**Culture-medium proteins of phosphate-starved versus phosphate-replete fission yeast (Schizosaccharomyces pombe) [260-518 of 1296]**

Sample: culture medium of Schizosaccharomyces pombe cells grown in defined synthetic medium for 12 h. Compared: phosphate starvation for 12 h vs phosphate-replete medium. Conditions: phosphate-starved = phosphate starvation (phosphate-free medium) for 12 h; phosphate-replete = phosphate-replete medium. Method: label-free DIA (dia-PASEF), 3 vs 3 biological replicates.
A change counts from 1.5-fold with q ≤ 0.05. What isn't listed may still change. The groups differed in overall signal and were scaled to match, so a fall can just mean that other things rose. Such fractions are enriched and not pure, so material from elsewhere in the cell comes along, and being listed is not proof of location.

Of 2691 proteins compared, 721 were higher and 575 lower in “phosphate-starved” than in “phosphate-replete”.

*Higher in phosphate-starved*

| gene name | protein | fold | replicates agreeing |
| --- | --- | --- | --- |
| gsa1 | Glutathione synthetase large chain | 5.5-fold | 3/3 |
| arp42 | SWI/SNF and RSC complexes subunit arp42 | 5.4-fold | 3/3 |
| gmh3 | Alpha-1,2-galactosyltransferase gmh3 | 5.4-fold | 3/3 |
| car2 | Ornithine aminotransferase car2 | 5.2-fold | 3/3 |
| fps1 | Farnesyl pyrophosphate synthase | 5.2-fold | 3/3 |
| SPAC3A11.10c | Uncharacterized dipeptidase C3A11.10c | 5.2-fold | 3/3 |
| txl1 | Thioredoxin-like protein 1 | 5.2-fold | 3/3 |
| SPBC354.07c | Oxysterol-binding protein homolog C354.07c | 5.2-fold | 3/3 |
| SPAC15E1.04 | Probable thymidylate synthase | 5.2-fold | 3/3 |
| SPCC16C4.10 | Probable 6-phosphogluconolactonase | 5.2-fold | 3/3 |
| agl1 | Alpha-glucosidase | 5.2-fold | 3/3 |
| tts1 | Tetra-spanning protein 1 | 5.1-fold | 3/3 |
| asn1 | Probable asparagine synthetase [glutamine-hydrolyzing] | 5.1-fold | 3/3 |
| SPAC644.05c | Probable deoxyuridine 5'-triphosphate nucleotidohydrolase | 5.1-fold | 3/3 |
| gto2 | Glutathione S-transferase omega-like 2 | 5.1-fold | 3/3 |
| erg9 | Squalene synthase | 5-fold | 3/3 |
| SPAC57A7.07c | Uncharacterized protein C57A7.07c | 5-fold | 3/3 |
| ubc14 | Ubiquitin-conjugating enzyme E2 14 | 5-fold | 3/3 |
| SPAC2E11.17 | Uncharacterized protein UNK4.17 | 4.9-fold | 3/3 |
| SPAC2E11.10 | Putative 2-hydroxyacid dehydrogenase UNK4.10 | 4.9-fold | 3/3 |
| kap109 | Importin-alpha re-exporter | 4.9-fold | 3/3 |
| ppe1 | Serine/threonine-protein phosphatase ppe1 | 4.9-fold | 3/3 |
| rho5 | GTP-binding protein rho5 | 4.9-fold | 3/3 |
| SPCC1840.05c | Probable phosphoribomutase | 4.9-fold | 3/3 |
| SPAC2C4.04c | UPF0538 protein C2C4.04c | 4.9-fold | 3/3 |
| SPAC25B8.10 | Uncharacterized methyltransferase-like C25B8.10 | 4.9-fold | 3/3 |
| lys1 | L-2-aminoadipate reductase | 4.8-fold | 3/3 |
| tpx1 | Peroxiredoxin tpx1 | 4.8-fold | 3/3 |
| nhm1 | m7GpppX diphosphatase | 4.8-fold | 3/3 |
| SPBC530.07c | Uncharacterized protein C530.07c | 4.8-fold | 3/3 |
| ppi1 | Peptidyl-prolyl cis-trans isomerase | 4.8-fold | 3/3 |
| rax2 | Polarized growth protein rax2 | 4.8-fold | 3/3 |
| rpn12 | 26S proteasome regulatory subunit rpn12 | 4.8-fold | 3/3 |
| dhd1 | Probable D-xylose 1-dehydrogenase (NADP(+)) | 4.8-fold | 3/3 |
| sec13 | Protein transport protein sec13 | 4.8-fold | 3/3 |
| SPAC167.09 | GPI mannosyltransferase 2 subunit C167.09 | 4.8-fold | 3/3 |
| sec28 | Probable coatomer subunit epsilon | 4.7-fold | 3/3 |
| SPAC607.06c | Putative zinc metalloproteinase C607.06c | 4.7-fold | 3/3 |
| fap1 | L-pipecolate oxidase | 4.7-fold | 3/3 |
| aca1 | N-acetyltransferase aca1 | 4.7-fold | 3/3 |
| ppa1 | Inorganic pyrophosphatase | 4.7-fold | 3/3 |
| str3 | Cystathionine beta-lyase | 4.7-fold | 3/3 |
| sds23 | Protein sds23/moc1 | 4.7-fold | 3/3 |
| dph5 | Diphthine methyl ester synthase | 4.7-fold | 3/3 |
| plb2 | Probable lysophospholipase 2 | 4.7-fold | 3/3 |
| mxr1 | Probable peptide methionine sulfoxide reductase | 4.7-fold | 3/3 |
| SPAC644.09 | Pyridoxal phosphate homeostasis protein | 4.6-fold | 3/3 |
| aat2 | Aspartate aminotransferase, cytoplasmic | 4.6-fold | 3/3 |
| SPAC824.04 | Uncharacterized WD repeat-containing protein C824.04 | 4.6-fold | 3/3 |
| cal1 | Calnexin homolog | 4.6-fold | 3/3 |
| ats1 | N-acetyltransferase ats1 | 4.6-fold | 3/3 |
| SPAC3G9.05 | Uncharacterized protein C3G9.05 | 4.5-fold | 3/3 |
| SPAC6G10.09 | Probable mannosyl-oligosaccharide glucosidase | 4.5-fold | 3/3 |
| snr1 | Small ribosomal subunit protein mS47 | 4.5-fold | 3/3 |
| gas5 | 1,3-beta-glucanosyltransferase gas5 | 4.5-fold | 3/3 |
| pss1 | Heat shock protein homolog pss1 | 4.5-fold | 3/3 |
| SPBC1709.03 | Uncharacterized endoplasmic reticulum membrane protein C1709.03 | 4.5-fold | 3/3 |
| sds22 | Protein phosphatase 1 regulatory subunit SDS22 | 4.4-fold | 3/3 |
| air1 | Protein air1 | 4.4-fold | 3/3 |
| hxk1 | Hexokinase-1 | 4.4-fold | 3/3 |
| SPBC17D11.03c | Peroxisomal protein 2 | 4.4-fold | 3/3 |
| hgh1 | Protein HGH1 homolog | 4.4-fold | 3/3 |
| rki1 | Ribose-5-phosphate isomerase | 4.4-fold | 3/3 |
| ist1 | Vacuolar protein sorting-associated protein ist1 | 4.3-fold | 2/2 |
| tum1 | Probable 3-mercaptopyruvate sulfurtransferase | 4.3-fold | 3/3 |
| MDH1 | Malate dehydrogenase, mitochondrial | 4.3-fold | 3/3 |
| vps74 | Vacuolar protein sorting-associated protein 74 | 4.3-fold | 3/3 |
| crd1 | Cardiolipin synthase (CMP-forming) / mitochondrial hydrolase fusion protein | 4.3-fold | 3/3 |
| SPCC1183.02 | Putative glutathione S-transferase C1183.02 | 4.3-fold | 3/3 |
| met26 | Probable 5-methyltetrahydropteroyltriglutamate--homocysteine methyltransferase | 4.3-fold | 3/3 |
| SPBC36.02c | Uncharacterized transporter C36.02c | 4.3-fold | 2/2 |
| aah1 | Alpha-amylase 1 | 4.2-fold | 3/3 |
| SPBC17G9.12c | CTO1 family protein C17G9.12c | 4.2-fold | 3/3 |
| rpn9 | Probable 26S proteasome regulatory subunit rpn9 | 4.2-fold | 3/3 |
| tub1 | Tubulin alpha-2 chain | 4.2-fold | 3/3 |
| por1 | Non-selective voltage-gated ion channel | 4.2-fold | 3/3 |
| SPBC36B7.08c | Putative nucleosome assembly protein C36B7.08c | 4.2-fold | 3/3 |
| sec27 | Probable coatomer subunit beta' | 4.2-fold | 3/3 |
| SPBC725.01 | Aspartate aminotransferase, mitochondrial | 4.2-fold | 3/3 |
| ypt3 | GTP-binding protein ypt3 | 4.1-fold | 3/3 |
| agn1 | Glucan endo-1,3-alpha-glucosidase agn1 | 4.1-fold | 3/3 |
| pvg2 | Pyruvylated Gal-beta-1,3-epitope synthesis protein 2 | 4.1-fold | 3/3 |
| oaa1 | Oxaloacetate tautomerase oaa1, mitochondrial | 4.1-fold | 3/3 |
| SPBC215.11c | Uncharacterized oxidoreductase C215.11c | 4.1-fold | 3/3 |
| fba1 | Fructose-bisphosphate aldolase | 4.1-fold | 3/3 |
| SPAC26F1.07 | Uncharacterized oxidoreductase C26F1.07 | 4.1-fold | 3/3 |
| tif6 | Eukaryotic translation initiation factor 6 | 4.1-fold | 3/3 |
| tol1 | 3'(2'),5'-bisphosphate nucleotidase | 4.1-fold | 3/3 |
| ape1 | Aminopeptidase 1 | 4.1-fold | 3/3 |
| trr1 | Thioredoxin reductase | 4-fold | 3/3 |
| SPCC1223.09 | Uricase | 4-fold | 3/3 |
| bip1 | Endoplasmic reticulum chaperone BiP | 4-fold | 3/3 |
| qcr1 | Probable mitochondrial-processing peptidase subunit beta | 4-fold | 3/3 |
| ish1 | Stress response protein ish1 | 4-fold | 3/3 |
| wbp1 | Dolichyl-diphosphooligosaccharide--protein glycosyltransferase subunit wbp1 | 4-fold | 3/3 |
| tif452 | Eukaryotic translation initiation factor 4E-2 | 4-fold | 3/3 |
| cys11 | Cysteine synthase 1 | 4-fold | 3/3 |
| ubc4 | Ubiquitin-conjugating enzyme E2 4 | 4-fold | 3/3 |
| pvg1 | Pyruvyl transferase 1 | 3.9-fold | 3/3 |
| rpn10 | 26S proteasome regulatory subunit rpn10 | 3.9-fold | 3/3 |
| yps1 | Aspartic proteinase yapsin-1 | 3.9-fold | 3/3 |
| mug58 | Uncharacterized kinase mug58 | 3.9-fold | 3/3 |
| cbs2 | 5'-AMP-activated protein kinase subunit gamma | 3.9-fold | 3/3 |
| ura5 | Orotate phosphoribosyltransferase | 3.9-fold | 3/3 |
| SPBC4B4.04 | Eukaryotic translation initiation factor 2A | 3.9-fold | 3/3 |
| ade1 | Bifunctional purine biosynthetic protein ADE1 | 3.9-fold | 3/3 |
| rpb8 | DNA-directed RNA polymerases I, II, and III subunit RPABC3 | 3.9-fold | 3/3 |
| SPAC12G12.11c | Uncharacterized protein C12G12.11c | 3.9-fold | 3/3 |
| SPCC24B10.16c | Uncharacterized protein C24B10.16c | 3.8-fold | 3/3 |
| SPAC6F12.06 | Rho GDP-dissociation inhibitor | 3.8-fold | 3/3 |
| SPAC30C2.08 | CUB1 family protein C30C2.08 | 3.8-fold | 3/3 |
| nda2 | Tubulin alpha-1 chain | 3.8-fold | 3/3 |
| gal1 | Galactokinase | 3.8-fold | 3/3 |
| ade3 | Phosphoribosylformylglycinamidine synthase | 3.8-fold | 3/3 |
| eng1 | Primary septum glucan endo-1,3-beta-D-glucosidase | 3.8-fold | 3/3 |
| SPAC1F5.02 | Putative protein disulfide-isomerase C1F5.02 | 3.7-fold | 3/3 |
| hem12 | Uroporphyrinogen decarboxylase | 3.7-fold | 3/3 |
| ekc1 | Extragenic suppressor of kinetochore protein 1 | 3.7-fold | 3/3 |
| SPAC17G6.03 | Uncharacterized protein C17G6.03 | 3.7-fold | 3/3 |
| rib4 | 6,7-dimethyl-8-ribityllumazine synthase | 3.7-fold | 3/3 |
| SPAC3C7.13c | Probable glucose-6-phosphate 1-dehydrogenase C7.13c | 3.7-fold | 3/3 |
| ssa1 | Probable heat shock protein ssa1 | 3.7-fold | 3/3 |
| fes1 | Hsp70 nucleotide exchange factor fes1 | 3.7-fold | 3/3 |
| hom6 | Homoserine dehydrogenase | 3.7-fold | 3/3 |
| alg13 | UDP-N-acetylglucosamine transferase subunit alg13 | 3.7-fold | 3/3 |
| qcr2 | Cytochrome b-c1 complex subunit 2, mitochondrial | 3.7-fold | 3/3 |
| ubp15 | Ubiquitin carboxyl-terminal hydrolase 15 | 3.7-fold | 3/3 |
| mug138 | Putative zinc protease mug138 | 3.6-fold | 3/3 |
| trp4 | Anthranilate phosphoribosyltransferase | 3.6-fold | 3/3 |
| leu2 | 3-isopropylmalate dehydratase | 3.6-fold | 3/3 |

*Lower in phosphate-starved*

| gene name | description | fold | replicates agreeing |
| --- | --- | --- | --- |
| tif51b | Eukaryotic translation initiation factor 5A-2 | 2.5-fold | 3/3 |
| cog6 | Conserved oligomeric Golgi complex subunit 6 | 2.5-fold | 3/3 |
| mbf1 | Multiprotein-bridging factor 1 | 2.5-fold | 3/3 |
| jac1 | J-type co-chaperone jac1, mitochondrial | 2.5-fold | 3/3 |
| SPCC4G3.13c | CUE domain-containing protein 4, mitochondrial | 2.5-fold | 3/3 |
| rrp16 | Ribosome biogenesis protein NOP53 | 2.5-fold | 3/3 |
| ksp1 | Serine/threonine-protein kinase ksp1 | 2.5-fold | 3/3 |
| SPAC22G7.01c | Uncharacterized peptidase C22G7.01c | 2.5-fold | 3/3 |
| SPBC2D10.04 | Putative arrestin-related trafficking adapter C2D10.04 | 2.5-fold | 3/3 |
| mak5 | ATP-dependent RNA helicase mak5 | 2.4-fold | 3/3 |
| SPBC17D1.05 | Uncharacterized protein C17D1.05 | 2.4-fold | 3/3 |
| sof1 | Protein sof1 | 2.4-fold | 3/3 |
| cox16 | Cytochrome c oxidase assembly protein cox16, mitochondrial | 2.4-fold | 2/2 |
| SPAC926.08c | Ribosome production factor 2 homolog | 2.4-fold | 3/3 |
| mge1 | GrpE protein homolog, mitochondrial | 2.4-fold | 3/3 |
| SPAC3A12.02 | Putative inorganic pyrophosphatase C3A12.02 | 2.4-fold | 3/3 |
| fnx2 | Vacuolar membrane amino acid uptake transporter fnx2 | 2.4-fold | 3/3 |
| SPAC27D7.06 | Probable electron transfer flavoprotein subunit alpha, mitochondrial | 2.4-fold | 3/3 |
| atx1 | Metal homeostasis factor atx1 | 2.4-fold | 3/3 |
| rnc1 | RNA-binding protein rnc1 | 2.4-fold | 3/3 |
| rpc37 | DNA-directed RNA polymerase III subunit rpc5 | 2.4-fold | 3/3 |
| sed5 | Integral membrane protein sed5 | 2.4-fold | 3/3 |
| oga1 | Ribosome-associated protein oga1 | 2.4-fold | 3/3 |
| grx2 | Glutaredoxin-2 | 2.4-fold | 3/3 |
| nop16 | Nucleolar protein 16 | 2.4-fold | 3/3 |
| iec3 | INO80 complex subunit 3 | 2.4-fold | 3/3 |
| SPAC19G12.05 | Uncharacterized mitochondrial carrier C19G12.05 | 2.4-fold | 3/3 |
| sui1 | Protein translation factor sui1 | 2.4-fold | 3/3 |
| SPCP1E11.10 | Ankyrin repeat-containing protein P1E11.10 | 2.3-fold | 3/3 |
| rpl13 | Large ribosomal subunit protein eL13 | 2.3-fold | 3/3 |
| hpc2 | Histone promoter control protein 2 | 2.3-fold | 3/3 |
| SPAC144.01 | Uncharacterized protein C144.01 | 2.3-fold | 3/3 |
| amt1 | Ammonium transporter 1 | 2.3-fold | 3/3 |
| SPAC6G9.01c | Uncharacterized protein C6G9.01c | 2.3-fold | 3/3 |
| taf73 | Transcription initiation factor TFIID subunit taf73 | 2.3-fold | 3/3 |
| gcv3 | Putative glycine cleavage system H protein, mitochondrial | 2.3-fold | 3/3 |
| mcm2 | DNA replication licensing factor mcm2 | 2.3-fold | 3/3 |
| rrp15 | Ribosomal RNA-processing protein 15 | 2.3-fold | 3/3 |
| SPBC119.18 | Uncharacterized protein C119.18 | 2.3-fold | 3/3 |
| cdc8 | Tropomyosin | 2.3-fold | 3/3 |
| rad22 | DNA repair and recombination protein rad22 | 2.3-fold | 3/3 |
| bpb1 | Branchpoint-bridging protein | 2.3-fold | 3/3 |
| SPBC16E9.15 | Uncharacterized protein C16E9.15 | 2.3-fold | 3/3 |
| nab2 | Nuclear polyadenylated RNA-binding protein nab2 | 2.3-fold | 3/3 |
| mrps18 | Small ribosomal subunit protein uS11m | 2.3-fold | 3/3 |
| SPBC3H7.02 | Probable sulfate permease C3H7.02 | 2.3-fold | 3/3 |
| tif212 | Probable eukaryotic translation initiation factor 2 subunit beta | 2.3-fold | 3/3 |
| isu1 | Iron sulfur cluster assembly protein 1, mitochondrial | 2.3-fold | 3/3 |
| moc3 | Transcriptional regulatory protein moc3 | 2.3-fold | 3/3 |
| alp11 | Cell polarity protein alp11 | 2.3-fold | 3/3 |
| cwf22 | Pre-mRNA-splicing factor cwf22 | 2.3-fold | 3/3 |
| tam1 | Uncharacterized protein tam1 | 2.3-fold | 3/3 |
| upf1 | ATP-dependent helicase upf1 | 2.3-fold | 3/3 |
| SPBC26H8.16 | Succinate dehydrogenase assembly factor 4, mitochondrial | 2.2-fold | 3/3 |
| ent1 | Epsin-1 | 2.2-fold | 3/3 |
| rpa34 | DNA-directed RNA polymerase I subunit rpa34 | 2.2-fold | 3/3 |
| pma1 | Plasma membrane ATPase 1 | 2.2-fold | 3/3 |
| imp4 | U3 small nucleolar ribonucleoprotein protein imp4 | 2.2-fold | 2/2 |
| pab1 | Polyadenylate-binding protein, cytoplasmic and nuclear | 2.2-fold | 3/3 |
| tma22 | Translation machinery-associated protein 22 | 2.2-fold | 3/3 |
| avt3 | Vacuolar amino acid transporter 3 | 2.2-fold | 3/3 |
| ada1 | AMP deaminase | 2.2-fold | 3/3 |
| nup60 | Nucleoporin nup60 | 2.2-fold | 3/3 |
| rpb10 | DNA-directed RNA polymerases I, II, and III subunit RPABC5 | 2.2-fold | 3/3 |
| sal3 | Importin subunit beta-3 | 2.2-fold | 3/3 |
| mpp10 | U3 small nucleolar ribonucleoprotein protein mpp10 | 2.2-fold | 3/3 |
| SPBC28F2.11 | HMG box-containing protein C28F2.11 | 2.2-fold | 3/3 |
| msy1 | Mechanosensitive ion channel protein Msy1 | 2.2-fold | 3/3 |
| rpl402 | Large ribosomal subunit protein uL4A | 2.2-fold | 3/3 |
| mrpl37 | Large ribosomal subunit protein mL54 | 2.2-fold | 3/3 |
| cid14 | Poly(A) RNA polymerase cid14 | 2.2-fold | 3/3 |
| dad1 | DASH complex subunit dad1 | 2.2-fold | 3/3 |
| hsp10 | 10 kDa heat shock protein, mitochondrial | 2.2-fold | 3/3 |
| SPBC9B6.11c | Probable RNA exonuclease C9B6.11c | 2.2-fold | 3/3 |
| SPAC24B11.07c | Uncharacterized protein C24B11.07c | 2.2-fold | 3/3 |
| rtf2 | Splicing factor rtf2 | 2.2-fold | 3/3 |
| SPAC31A2.12 | Arrestin domain-containing protein C31A2.12 | 2.2-fold | 3/3 |
| SPAC22E12.02 | Uncharacterized RNA-binding protein C22E12.02 | 2.2-fold | 3/3 |
| SPAC57A7.06 | Uncharacterized protein C57A7.06 | 2.1-fold | 3/3 |
| str1 | Siderophore iron transporter 1 | 2.1-fold | 3/3 |
| pgt1 | Glutathione transporter 1 | 2.1-fold | 3/3 |
| SPCC622.14 | Uncharacterized protein C622.14 | 2.1-fold | 3/3 |
| sif1 | Sad1-interacting factor 1 | 2.1-fold | 3/3 |
| pam16 | Mitochondrial import inner membrane translocase subunit tim16 | 2.1-fold | 3/3 |
| spo14 | Membrane glycoprotein spo14 | 2.1-fold | 3/3 |
| coq11 | Ubiquinone biosynthesis protein coq11, mitochondrial | 2.1-fold | 3/3 |
| rpc53 | DNA-directed RNA polymerase III subunit rpc4 | 2.1-fold | 3/3 |
| SPCC1919.07 | Uncharacterized protein C1919.07 | 2.1-fold | 3/3 |
| vps51 | Vacuolar protein sorting-associated protein 51 | 2.1-fold | 3/3 |
| btf3 | Nascent polypeptide-associated complex subunit beta | 2.1-fold | 3/3 |
| SPBC365.11 | GRIP and coiled-coil domain-containing protein C365.11 | 2.1-fold | 3/3 |
| SPCC645.12c | Uncharacterized protein C645.12c | 2.1-fold | 2/2 |
| zfs1 | Zinc finger protein zfs1 | 2.1-fold | 3/3 |
| nsa2 | Ribosome biogenesis protein nsa2 | 2.1-fold | 3/3 |
| SPCC14G10.04 | Uncharacterized protein C14G10.04 | 2.1-fold | 3/3 |
| SPBC14C8.04 | Probable acetolactate synthase small subunit | 2.1-fold | 3/3 |
| cda1 | Putative polysaccharide deacetylase | 2.1-fold | 3/3 |
| cdc11 | Septation initiation network scaffold protein cdc11 | 2.1-fold | 3/3 |
| pal1 | Protein pal1 | 2.1-fold | 3/3 |
| SPAP32A8.03c | Uncharacterized RING finger protein P32A8.03c | 2.1-fold | 3/3 |
| rfc4 | Replication factor C subunit 4 | 2.1-fold | 3/3 |
| pkd2 | TRP-like ion channel pkd2 | 2.1-fold | 3/3 |
| SPCC970.06 | Surfeit locus protein 4 homolog | 2.1-fold | 3/3 |
| tfs1 | Transcription elongation factor S-II | 2.1-fold | 3/3 |
| nup124 | Nucleoporin nup124 | 2.1-fold | 3/3 |
| phf1 | SWM histone demethylase complex subunit phf1 | 2.1-fold | 3/3 |
| egd2 | Nascent polypeptide-associated complex subunit alpha | 2.1-fold | 3/3 |
| SPAC607.02c | UPF0653 protein C607.02c | 2.1-fold | 3/3 |
| rio1 | Serine/threonine-protein kinase rio1 | 2.1-fold | 3/3 |
| but2 | Uba3-binding protein but2 | 2.1-fold | 3/3 |
| edc3 | Enhancer of mRNA-decapping protein 3 | 2.1-fold | 3/3 |
| pst3 | Paired amphipathic helix protein pst3 | 2.1-fold | 3/3 |
| cat1 | Cationic amino acid transporter 1 | 2.1-fold | 3/3 |
| tif35 | Eukaryotic translation initiation factor 3 subunit G | 2.1-fold | 3/3 |
| bud22 | Protein bud22 | 2.1-fold | 3/3 |
| snx41 | Sorting nexin-41 | 2.1-fold | 3/3 |
| SPAC1527.03 | Uncharacterized HTH La-type RNA-binding protein C1527.03 | 2-fold | 3/3 |
| SPBC15D4.09c | Probable cystathionine gamma-synthase | 2-fold | 3/3 |
| nhp6 | Non-histone chromosomal protein 6 | 2-fold | 3/3 |
| rpl401 | Large ribosomal subunit protein uL4B | 2-fold | 3/3 |
| tif471 | Eukaryotic translation initiation factor 4 gamma | 2-fold | 3/3 |
| ebp2 | Probable rRNA-processing protein ebp2 | 2-fold | 3/3 |
| drs1 | ATP-dependent RNA helicase drs1 | 2-fold | 3/3 |
| rqc1 | Ribosome quality control complex subunit 1 | 2-fold | 3/3 |
| tho2 | THO complex subunit 2 | 2-fold | 3/3 |
| slf1 | Skb1 localization factor 1 | 2-fold | 3/3 |
| rpl2701 | Large ribosomal subunit protein eL27A | 2-fold | 3/3 |
| tam11 | Uncharacterized protein tam11 | 2-fold | 3/3 |
| mrpl17 | Large ribosomal subunit protein mL46 | 2-fold | 3/3 |